PE 18:2_22:5

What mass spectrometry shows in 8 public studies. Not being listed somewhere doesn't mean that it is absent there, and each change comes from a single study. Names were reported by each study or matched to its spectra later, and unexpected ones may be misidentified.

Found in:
MDA-MB-231 cells (Homo sapiens) | 1 study
MCF-7 cells (Homo sapiens) | 1 study
T-47D cells (Homo sapiens) | 1 study
A549 cells (Homo sapiens) | 1 study
bone marrow-derived macrophages (Mus musculus) | 1 study
liver (Mus musculus) | 1 study
heart (Mus musculus) | 1 study
KPC cells (Mus musculus) | 1 study
gastrocnemius muscle (Rattus norvegicus) | 1 study
heart (Rattus norvegicus) | 1 study
brown adipose tissue (Rattus norvegicus) | 1 study

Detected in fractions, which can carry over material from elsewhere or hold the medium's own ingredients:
skeletal muscle, mitochondria (Mus musculus) | 1 study

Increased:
TLR7 ligand (24 h) vs untreated, in bone marrow-derived macrophages differentiated in culture from C57BL/6J mice: 1.8x (n=4)
TLR9 ligand (24 h) vs untreated, in bone marrow-derived macrophages differentiated in culture from C57BL/6J mice: 1.7x (n=4)
TLR3 ligand (48 h) vs untreated, in bone marrow-derived macrophages from C57BL/6J mice: 1.6x (n=4)
palbociclib (200 nM, 7 days) vs DMSO, in human T-47D breast cancer cells: 1.7x (n=4)
giredestrant plus palbociclib (7 days) vs DMSO, in human T-47D breast cancer cells: 1.6x (n=4)